== Dock9 Dedicator of cytokinesis 9 in Rattus norvegicus ==

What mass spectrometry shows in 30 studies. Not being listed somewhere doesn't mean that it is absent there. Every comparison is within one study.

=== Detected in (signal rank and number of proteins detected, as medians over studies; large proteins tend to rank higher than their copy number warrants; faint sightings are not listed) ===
- frontal cortex | rank 1300 of 6700 (1 study)
- neurointermediate lobe of pituitary | rank 1400 of 7400 (2 studies, 1100 to 1700)
- trigeminal ganglion | rank 1500 of 4800 (1 study)
- spinal cord | rank 2000 of 6200 (3 studies, 1600 to 4300)
- lateral septum | rank 1600 of 3800 (1 study)
- hippocampus | rank 2000 of 5200 (6 studies, 1000 to 3400)
- cerebellum molecular layer | rank 2000 of 5100 (1 study)
- cerebellar white matter | rank 2200 of 4900 (1 study)
- brain | rank 2500 of 6100 (2 studies, 2100 to 2800)
- lung | rank 2800 of 7600 (2 studies, 1800 to 3800)
- nucleus accumbens | rank 2700 of 5900 (2 studies, 2200 to 3100)
- cerebral cortex | rank 2200 of 3900 (1 study)
- left ventricle | rank 2900 of 5400 (1 study)
- cortical neurons | rank 2700 of 4700 (1 study)
- right ventricle | rank 3000 of 5300 (1 study)
- right atrium | rank 3200 of 5700 (1 study)
- primitive heart tube | rank 3500 of 7100 (1 study)
- left atrium | rank 3200 of 5600 (1 study)
- medial amygdala | rank 2900 of 4500 (1 study)
- bone marrow mesenchymal stromal cells | rank 4100 of 7300 (1 study)
- glomerulus | rank 4100 of 6200 (1 study)
- INS-1E cells | rank 6700 of 10000 (1 study)

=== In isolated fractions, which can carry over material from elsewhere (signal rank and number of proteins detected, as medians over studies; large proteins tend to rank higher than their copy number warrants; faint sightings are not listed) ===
- cultured neuronal cells, culture medium | rank 730 of 2900 (1 study)
- frontal cortex, synaptosomes | rank 1100 of 6700 (1 study)

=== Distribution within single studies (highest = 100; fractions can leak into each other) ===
- lung 100, kidney 27, testis 19

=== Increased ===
- 7-day myotubes vs undifferentiated myoblasts [membrane-enriched fraction of rat L6 myoblast cell line differentiated into myotubes]: 1.5× (n=3)

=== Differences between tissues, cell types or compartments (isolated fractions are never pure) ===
- lung vs kidney [Rattus norvegicus]: 3.3× higher (n=4)